Title: Mus musculus Psmc1 – 26S proteasome regulatory subunit 4 [P62192] (entries 1 to 244 of 488)

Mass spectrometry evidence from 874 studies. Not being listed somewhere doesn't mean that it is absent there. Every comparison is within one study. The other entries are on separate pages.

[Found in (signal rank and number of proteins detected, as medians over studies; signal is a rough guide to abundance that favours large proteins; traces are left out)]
* hepatoma cells: no. 260 of 8600 (1 study)
* cortical neurons (Mus musculus with West Nile virus): no. 210 of 4800 (1 study)
* KPK cells: no. 190 of 3700 (1 study)
* spermatocytes: no. 270 of 7000 (1 study)
* lung fibroblasts: no. 280 of 7100 (1 study)
* mini-oocytes: no. 260 of 6000 (1 study)
* NSC-34 cells: no. 270 of 6300 (1 study)
* N9 microglia: no. 290 of 6300 (1 study)
* inhibitory forebrain neurons: no. 230 of 3800 (1 study)
* tenocytes: no. 290 of 6200 (1 study)
* pericytes: no. 270 of 5000 (1 study)
* CLU177 cells: no. 260 of 4100 (1 study)
* spinal cord neural stem cells: no. 300 of 5400 (1 study)
* MEF cells: no. 300 of 5100 (1 study)
* liver sinusoidal endothelial cells: no. 350 of 6500 (1 study)
* round spermatids: no. 340 of 6100 (2 studies, 280 to 410)
* bone marrow inflammatory monocytes: no. 360 of 6700 (1 study)
* spermatogonia: no. 340 of 5900 (2 studies, 300 to 380)
* reticulocytes: no. 200 of 2000 (1 study)
* embryo head: no. 390 of 7400 (1 study)
* lung adenocarcinoma cells: no. 340 of 5500 (1 study)
* C2C12 cells: no. 360 of 6100 (2 studies, 350 to 370)
* muscle satellite cells: no. 240 of 2700 (1 study)
* head: no. 360 of 5800 (1 study)
* lymph node T cells: no. 410 of 7000 (1 study)
* KP-1 cells: no. 290 of 3600 (1 study)
* Pfa1 cells: no. 320 of 4100 (1 study)
* pancreatic epithelial cells: no. 370 of 5400 (1 study)
* blood progenitor cells: no. 470 of 8300 (1 study)
* B16-F10 cells: no. 440 of 7400 (1 study)
* Th17 cells: no. 350 of 4600 (2 studies, 280 to 420)
* posterior presomitic mesoderm: no. 450 of 7400 (1 study)
* somites: no. 460 of 7500 (1 study)
* anterior presomitic mesoderm: no. 460 of 7500 (1 study)
* induced regulatory T cells: no. 330 of 3800 (1 study)
* astrocytes: no. 450 of 6800 (2 studies, 250 to 650)
* late 2-cell embryo: no. 390 of 5200 (2 studies, 390 to 400)
* cortical astrocytes: no. 340 of 3900 (2 studies, 280 to 400)
* fibroblasts: no. 440 of 6400 (2 studies, 350 to 520)
* paw skin: no. 460 of 6900 (2 studies, 390 to 530)
* late 1-cell embryo: no. 400 of 5200 (2 studies, 390 to 410)
* forebrain excitatory neurons: no. 380 of 4700 (1 study)
* activated B cells: no. 490 of 7800 (2 studies, 400 to 580)
* small cell lung cancer cells: no. 420 of 5700 (1 study)
* iKras PDAC cells: no. 400 of 5100 (1 study)
* testis: no. 390 of 4800 (10 studies, middle half 290 to 530)
* lens: no. 310 of 3100 (2 studies, 310 to 320)
* activated CD4+ T cells: no. 390 of 4600 (2 studies, 230 to 550)
* BV-2 cells: no. 450 of 6000 (5 studies, 240 to 600)
* diaphragm: no. 460 of 6100 (1 study)
* spinal cord stem cell cultures: no. 410 of 4900 (1 study)
* cortical neurons: no. 420 of 4900 (9 studies, middle half 350 to 600)
* gastruloids: no. 430 of 5000 (1 study)
* mIMCD-3 cells: no. 430 of 5100 (2 studies, 400 to 460)
* cortical thymic epithelial cells: no. 330 of 2900 (1 study)
* CD8+ T cells: no. 490 of 6500 (15 studies, middle half 380 to 720)
* LM3 cells: no. 460 of 5800 (1 study)
* full-grown oocytes: no. 350 of 3200 (2 studies, 310 to 380)
* blastocyst: no. 400 of 4200 (5 studies, 310 to 670)
* primary myoblasts: no. 440 of 5000 (2 studies)
* MII oocytes: no. 440 of 5200 (3 studies, 420 to 510)
* sperm: no. 410 of 4200 (3 studies, 190 to 570)
* immortalized bone marrow-derived macrophages: no. 420 of 4400 (5 studies, 370 to 590)
* pancreatic cancer cells: no. 530 of 7100 (1 study)
* NIH-3T3 cells: no. 420 of 4300 (9 studies, middle half 380 to 490)
* Ba/F3 cells: no. 450 of 4900 (3 studies, 430 to 470)
* retinal progenitor cells: no. 440 of 4700 (1 study)
* RAW264.7 cells (Mus musculus with Streptococcus suis): no. 340 of 2800 (1 study)
* rectus femoris muscle: no. 340 of 2700 (1 study)
* bEnd.3 cells: no. 480 of 5300 (2 studies, 440 to 510)
* MH22a cells: no. 520 of 6300 (1 study)
* hippocampal neurons: no. 560 of 7300 (2 studies, 410 to 710)
* LLC cells: no. 490 of 5500 (1 study)
* thymus: no. 580 of 7800 (3 studies, 480 to 680)
* neocortex: no. 470 of 5100 (1 study)
* Th2 cells: no. 560 of 7200 (2 studies, 430 to 690)
* nucleus pulposus: no. 430 of 4300 (1 study)
* B16 cells: no. 500 of 5600 (1 study)
* cytotoxic T cells: no. 540 of 6600 (5 studies, 470 to 600)
* embryonic stem cells: no. 470 of 4900 (26 studies, middle half 400 to 610)
* Renca cells: no. 200 of 920 (1 study)
* cancer-associated fibroblasts: no. 500 of 5500 (1 study)
* γδT17 cells: no. 530 of 6100 (1 study)
* muscle: no. 400 of 3500 (2 studies, 330 to 470)
* neural stem cells: no. 410 of 3600 (4 studies, 280 to 510)
* GT1-7 cells: no. 420 of 3700 (1 study)
* CGR8 cells: no. 530 of 6000 (1 study)
* bone marrow pro/pre-B cells: no. 450 of 4200 (1 study)
* embryonic fibroblasts: no. 490 of 4800 (26 studies, middle half 400 to 580)
* pancreatic cancer organoids: no. 500 of 5100 (1 study)
* dorsal root ganglion: no. 630 of 7900 (3 studies, 410 to 800)
* lymph node fibroblastic reticular cells: no. 370 of 2800 (1 study)
* MutuDC cells: no. 570 of 6400 (1 study)
* embryo: no. 530 of 5400 (2 studies, 380 to 670)
* NCU10K cells: no. 430 of 3600 (1 study)
* mast cells: no. 580 of 6600 (1 study)
* left atrium: no. 530 of 5300 (2 studies, 450 to 610)
* pluripotent stem cells: no. 610 of 7000 (1 study)
* ovary: no. 600 of 6900 (2 studies, 560 to 650)
* IMG microglial cells: no. 640 of 7700 (2 studies, 640 to 650)
* natural killer cells: no. 500 of 4600 (2 studies, 450 to 540)
* embryonic cerebral cortex: no. 580 of 6200 (2 studies, 500 to 650)
* Hoxb8-FL cells: no. 380 of 2600 (1 study)
* lens fiber cells: no. 360 of 2300 (1 study)
* right atrium: no. 550 of 5500 (2 studies, 420 to 680)
* T-cell blasts: no. 480 of 4100 (1 study)
* hematopoietic stem cells: no. 540 of 5100 (2 studies, 440 to 650)
* cultured microglia: no. 640 of 7000 (1 study)
* spleen: no. 610 of 6300 (12 studies, middle half 500 to 810)
* lung tumor-derived cells: no. 330 of 1800 (1 study)
* blood basophils: no. 470 of 3700 (1 study)
* BMA3.1A7 cells: no. 580 of 5500 (1 study)
* lineage-negative bone marrow cells: no. 500 of 4000 (1 study)
* immortalized macrophages: no. 460 of 3400 (2 studies)
* J774A.1 cells: no. 450 of 3200 (2 studies, 250 to 640)
* MPC3 cells: no. 400 of 2500 (1 study)
* hepatocytes: no. 500 of 3900 (5 studies, 420 to 1400)
* primary hepatocytes: no. 560 of 4900 (2 studies, 320 to 800)
* fetal liver HSPCs: no. 490 of 3800 (1 study)
* TtT/GF cells: no. 360 of 2000 (1 study)
* kidney medullary cells: no. 530 of 4200 (1 study)
* granulosa cells: no. 460 of 3200 (1 study)
* sublingual gland: no. 510 of 3900 (1 study)
* AML cells: no. 610 of 5600 (1 study)
* glomeruli: no. 800 of 9700 (1 study)
* spleen B cells: no. 630 of 5900 (2 studies, 540 to 720)
* CD4+ T cells: no. 640 of 6100 (9 studies, middle half 620 to 700)
* macrophages: no. 620 of 5500 (2 studies, 610 to 630)
* skin fibroblasts: no. 610 of 5400 (1 study)
* neuroblastoma tumor: no. 760 of 8200 (2 studies, 530 to 990)
* preosteoclasts: no. 620 of 5600 (1 study)
* hematopoietic progenitor cells: no. 680 of 6600 (1 study)
* colon epithelium (Mus musculus with Citrobacter rodentium): no. 670 of 6300 (1 study)
* primary neurons: no. 610 of 5000 (2 studies, 590 to 620)
* osteoclasts: no. 500 of 3400 (1 study)
* hippocampal graft (Homo sapiens with Mus musculus): no. 750 of 7600 (1 study)
* E0771 cells: no. 670 of 6000 (1 study)
* gastric epithelial cells: no. 570 of 4400 (1 study)
* podocytes: no. 640 of 5500 (2 studies, 610 to 660)
* cardiac outflow tract: no. 680 of 6200 (1 study)
* Hoxb8-derived macrophages: no. 620 of 5100 (2 studies, 470 to 780)
* mixed forebrain culture: no. 500 of 3300 (1 study)
* intestinal organoids: no. 590 of 4600 (3 studies, 520 to 590)
* gonadal white adipocytes: no. 760 of 7600 (1 study)
* calvarial osteoblasts: no. 610 of 4800 (1 study)
* kidney glomerulus: no. 820 of 8800 (1 study)
* AML12 cells: no. 560 of 4100 (3 studies, 540 to 580)
* C2C12 myotubes: no. 540 of 3700 (4 studies, 300 to 580)
* RAW264.7 cells: no. 550 of 3800 (6 studies, 410 to 740)
* preCFU-E bone marrow progenitors: no. 590 of 4400 (1 study)
* cardiac endothelial cells: no. 410 of 2100 (1 study)
* Neuro-2a cells: no. 640 of 5200 (4 studies, 280 to 880)
* colon epithelial cells: no. 610 of 4700 (5 studies, 330 to 1300)
* lung tumor: no. 640 of 5000 (2 studies, 490 to 780)
* femur: no. 720 of 6200 (1 study)
* cultured hippocampal neurons: no. 610 of 4400 (1 study)
* leukemia stem cells: no. 710 of 6100 (2 studies, 680 to 740)
* visceral adipose tissue: no. 730 of 6300 (2 studies, 550 to 900)
* muscle-tendon junction: no. 540 of 3400 (1 study)
* forearm bone: no. 740 of 6400 (1 study)
* Y1 cells: no. 540 of 3400 (1 study)
* Hoxb8 progenitor cells: no. 650 of 4800 (1 study)
* preMegE bone marrow progenitors: no. 610 of 4200 (1 study)
* T cells: no. 670 of 5100 (4 studies, 430 to 820)
* spinal cord macrophages: no. 870 of 8400 (1 study)
* neural progenitor cells: no. 460 of 2400 (3 studies, 320 to 480)
* pancreas: no. 800 of 7000 (3 studies, 790 to 800)
* left ventricle: no. 650 of 4600 (7 studies, 220 to 1100)
* intestine: no. 750 of 6000 (4 studies, 350 to 1500)
* pancreatic islets: no. 730 of 5700 (6 studies, 620 to 1200)
* bone marrow-derived macrophages: no. 580 of 3600 (13 studies, middle half 420 to 680)
* Paneth cells (Mus musculus with Salmonella enterica): no. 660 of 4600 (1 study)
* Paneth cells: no. 670 of 4600 (1 study)
* skeletal muscle: no. 570 of 3300 (15 studies, middle half 470 to 710)
* lung neutrophils: no. 630 of 4000 (2 studies, 430 to 820)
* neural retina: no. 790 of 6200 (2 studies, 770 to 810)
* soleus muscle: no. 650 of 4200 (7 studies, 360 to 1300)
* bone marrow monocytes: no. 640 of 4100 (1 study)
* pelvis: no. 790 of 6100 (1 study)
* liver: no. 670 of 4500 (95 studies, middle half 500 to 820)
* Hepa 1-6 cells: no. 790 of 6100 (2 studies, 720 to 860)
* tail tendon: no. 490 of 2300 (1 study)
* abscess interface (Mus musculus with Staphylococcus aureus): no. 480 of 2200 (1 study)
* oocytes: no. 460 of 2000 (8 studies, middle half 350 to 540)
* thoracic aorta: no. 910 of 7900 (1 study)
* Pfa1 embryonic fibroblasts: no. 450 of 1900 (1 study)
* microglia: no. 770 of 5600 (10 studies, middle half 650 to 970)
* kidney abscess (Mus musculus with Staphylococcus aureus): no. 470 of 2100 (1 study)
* liver endothelial cells: no. 660 of 4100 (1 study)
* glomerular endothelial cells: no. 660 of 4000 (1 study)
* ventral tegmental area: no. 590 of 3200 (1 study)
* morula: no. 510 of 2400 (4 studies, 400 to 670)
* naive CD8+ T cells: no. 720 of 4700 (2 studies, 620 to 820)
* peritoneal exudate cells: no. 720 of 4700 (1 study)
* cortical projection neurons: no. 400 of 1400 (1 study)
* submandibular gland: no. 660 of 3900 (1 study)
* CT26 cells: no. 490 of 2100 (1 study)
* prefrontal cortex: no. 820 of 5600 (4 studies, 660 to 1000)
* pre-B cells: no. 600 of 3000 (2 studies, 440 to 760)
* cerebral cortex: no. 740 of 4500 (15 studies, middle half 590 to 970)
* C2C12 myoblasts: no. 460 of 1700 (1 study)
* 8-cell embryo: no. 480 of 1900 (4 studies, 390 to 600)
* cortico-hippocampal neurons: no. 680 of 3800 (1 study)
* epididymal white adipose tissue: no. 770 of 4800 (5 studies, 440 to 1200)
* marginal zone B cells: no. 780 of 4900 (1 study)
* splenic marginal zone B cells: no. 790 of 4900 (1 study)
* mesangial cells: no. 670 of 3500 (1 study)
* adipose tissue: no. 910 of 6500 (1 study)
* gastrocnemius muscle: no. 630 of 3100 (6 studies, 230 to 990)
* activated splenocytes: no. 810 of 5000 (1 study)
* B cells: no. 890 of 6000 (3 studies, 720 to 2300)
* naive CD4+ T cells: no. 670 of 3500 (4 studies, 390 to 740)
* mammary tumor cells: no. 610 of 2800 (2 studies, 500 to 710)
* 4-cell embryo: no. 480 of 1700 (4 studies, 420 to 590)
* back skin: no. 700 of 3600 (1 study)
* activated T cells: no. 560 of 2300 (1 study)
* subcutaneous adipose tissue: no. 930 of 6200 (2 studies, 600 to 1300)
* stomach: no. 1000 of 7700 (3 studies, 590 to 1200)
* renal proximal tubule cells: no. 540 of 2000 (1 study)
* kidney tubules: no. 940 of 6100 (2 studies, 860 to 1000)
* peripheral nerve: no. 660 of 2900 (1 study)
* right ventricle: no. 840 of 4800 (4 studies, 460 to 970)
* muscle stem cells: no. 930 of 5900 (2 studies, 680 to 1200)
* lung: no. 870 of 5000 (21 studies, middle half 650 to 1000)
* heart: no. 720 of 3400 (35 studies, middle half 580 to 930)
* quadriceps muscle: no. 690 of 3100 (3 studies, 560 to 980)
* tendon: no. 740 of 3600 (1 study)
* 3T3-L1 adipocytes: no. 670 of 3000 (1 study)
* bone marrow neutrophils: no. 790 of 4000 (3 studies, 620 to 1100)
* kidney: no. 890 of 5100 (27 studies, middle half 740 to 1100)
* extensor digitorum longus muscle: no. 740 of 3400 (2 studies, 680 to 790)
* hypothalamus: no. 790 of 3900 (9 studies, middle half 560 to 900)
* brain: no. 870 of 4700 (44 studies, middle half 540 to 1100)
* heart left ventricle: no. 680 of 2900 (7 studies, 300 to 800)
* large intestine: no. 1100 of 7300 (1 study)
* cortical cultures (Mus musculus with Human alphaherpesvirus 1): no. 820 of 4100 (1 study)
* forebrain: no. 880 of 4700 (2 studies, 810 to 940)
* RIL-175 cells: no. 560 of 1900 (1 study)
* germinal vesicle oocytes: no. 790 of 3800 (2 studies, 710 to 860)
* alveolar type 2 cells: no. 790 of 3700 (1 study)
* calvaria: no. 870 of 4600 (1 study)
* small intestine: no. 1000 of 6000 (2 studies, 790 to 1200)
* frontal cortex: no. 960 of 5400 (2 studies, 920 to 1000)
* cortical cultures: no. 680 of 2700 (2 studies, 660 to 700)